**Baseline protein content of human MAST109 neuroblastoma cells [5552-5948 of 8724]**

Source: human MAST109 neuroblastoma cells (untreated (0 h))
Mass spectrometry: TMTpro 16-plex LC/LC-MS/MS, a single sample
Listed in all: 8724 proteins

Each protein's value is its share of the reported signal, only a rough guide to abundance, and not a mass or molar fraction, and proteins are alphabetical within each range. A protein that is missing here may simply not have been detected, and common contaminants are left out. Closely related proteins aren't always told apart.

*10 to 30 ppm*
A0A0J9YYD9 (Tudor domain-containing protein); A6NM71 (PRA1 family protein); ABCC10; ACAD11; ACE; ACSF2; ADCK5; ADGRL2; ADO; AFAP1; AFTPH; AGAP1; AGO3.
AHDC1; ANAPC10; ANO8; APPL1; ARAP3; ARG2; ARHGAP10; ARL10; ARL6IP4; ARMC3; ASRGL1_62105449_84aa; ASXL1; ATXN3.
AVEN; B4DIJ8 (cDNA FLJ59898, highly similar to Sideroflexin-5); B4DXN7 (Receptor protein serine/threonine kinase); B7Z880 (Phospholipid-transporting ATPase); B8XCX8 (EPC1/ASXL2b fusion protein); BBC3; BCL2L13; BICRA; BIVM-ERCC5; BLTP1; BMP2K; BRCA2; BUD13.
C17orf75; C2CD2L; C3orf33; CAMK2D; CARD19; CASTOR2; CBR4; CCDC127; CCDC174; CCDC93; CCM2; CCNH; CD9.
CDK17; CDK8; CELSR2; CEP295; CEP70; CEP76; CFAP36; CHST10; CMIP; CNNM2; CNTLN; COG1; COP1.
COPRS; CORO2A; CPLX3; CPNE2; CPNE7; CPSF4; CRAT; CRIPT; CRTAC1; CRTC3; CRY1; CRYAB; CRYBG3.
CSNK1G3; CUL9; CYP20A1; CYP4X1; D2HGDH; DCAF5; DCLRE1A; DCUN1D5; DEGS1; DIAPH2; DKFZp566H033; DNAAF10; DNAH11.
DNAJB12; DOCK5; DOM3Z; DPCD; DPP6; DTNA; DUS1L; DYNLL2; DZIP3; E2F6; EAPP; ECT2; EDEM3.
EFHD2; ELAC1; ELP4; EMC8; EPHB1; EPN2; ERCC5; ESCO1; EXTL3; FAAP100; FAM118B; FAM13A; FAM171A1.
FAM171B; FAM204A; FAM210A; FANCA; FBXO42; FBXO5; FHOD3; FKBP1A; FNTB; FUT8; FXYD6; GALM; GAMT.
GATAD1; GATM; GCAT; GDPD1; GET1; GHITM; GMEB1; GNAZ; GNG2; GOLGA1; GOSR2; GPAT4; GPC6.
GTF2B; GTF2H4; H0YIV9 (Glutamyl-tRNA(Gln) amidotransferase subunit C, mitochondrial); HAUS4; HAUS8; hCG_40815; HDHD3; HERC5; HJURP; HLCS; HRAS; IBTK; ICE2.
ICMT; IFI16; IFT57_107941189_436aa; IFT80; IGSF9; IGSF9B; ING4; INTS5; IQCB1; ISCA1; JADE1; JAKMIP3; JUNB.
JUND; KAT5; KIF13A; KIF18B; KIF20A; KIF21B; KIF7; KLHL25; KMT5C; KRIT1; LAMB2; LAMTOR1; LRRC20.
LRRC49; LYSMD2; MAGEH1; MALSU1; MANEAL; MAP2K7; MAP3K13; MAP3K20; MAP7D3; MAPK10; MAPK7; MAPKAPK5; MAPKAPK5_112280156_598aa.
MARCHF11; MARF1; MATN2; MCC; MCF2L; MCM9; MCU; MED26; METTL15; METTL6; METTL9; MIF4GD; MIS18A.
MKLN1; MLLT10; MON1B; MPI; MRFAP1; MRPL10; MRPL22; MRPL30; MTFR2; MTMR7; MYBL2; NBPF15_148556096_49aa; NCKAP5L.
NDUFA11; NDUFAF5; NDUFB5; NDUFB8; NEDD1; NEK4; NFIC; NOP9; NPIPB2; NRDE2; NSG1; NSMCE1; NTAN1.
NUB1; NXN; NYNRIN; OGFOD3; OSBPL5; OSBPL9; OTUD7A; PAN2; PANK1; PARD6G; PARVA; PASK; PCMTD2.
PDCD7; PDE5A; PDLIM1; PDXP; PDZD8; PDZRN3; PEX1; PEX16; PGAP1; PHF1; PHKB; PI4KA; PIGK.
PIK3R2; PIN4; PLXNA3; PLXNA4; POLR2L; POLR3H; POMK; POMP; POMZP3; PPL; PPP1R11; PPP1R3F; PREB.
PREX1; PUS7L; PVR; PYCR3; Q13088 (ZEB); R3HCC1; RAB30; RAB4B; RAD54B; RALB; RAP1GAP2; RAPGEF4; RASAL2.
RAVER2; RBBP9; RBM23; RC3H2; REL; RETREG2; RFX7; RHOB; RHOG; RNF168; RPLP1; RPS19BP1; RUNDC3B.
SCLT1; SCRN3; SELENOK; SELENOS; SEMA4C; SEZ6L; SH3BP5; SH3KBP1; SHKBP1; SIGMAR1; SIN3B; SKP2; SLC10A4.
SLC1A4; SLC25A25; SLC39A11; SLC6A6; SNAPC1; SNRNP27; SORL1; SPCS1; SPR; SRP19; ST7; STIM2; STK11IP.
SUDS3; TAB2; TADA1; TAF4; TANC1; TAPT1; TBC1D22B; TBC1D2B; TBCCD1; TCEA2; TDRD3; TECPR1; TECPR2.
TENT4A; TERF1; TFAP2A; TICRR; TMEM126B; TMEM201; TMEM45B; TMEM65; TMIGD2; TOE1; TOR3A; TOX2; TPPP.
TRAF5; TRAF6; TRAIP; TSEN2; TSPYL1; TSPYL4; TTC13; TTC3; TUB; uc001htg.2 (Homo sapiens cDNA FLJ36611 fis, clone TRACH2016080.); UGGT2; UNC119; UNC13A.
UNC13C; UPRT; USF1; USP37; USP40; USP46; UXT; VAV2; VPS37B; WDFY2; WDR74; WDR87; WRN.
YDJC; ZBTB12; ZBTB34; ZBTB40; ZBTB47; ZFP1; ZGRF1; ZNF136; ZNF148; ZNF320; ZNF507; ZNF516; ZNF625.
ZNF667; ZNF771; ZNF8; ZSCAN21; ZSWIM8; ZSWIM9; ZZZ3.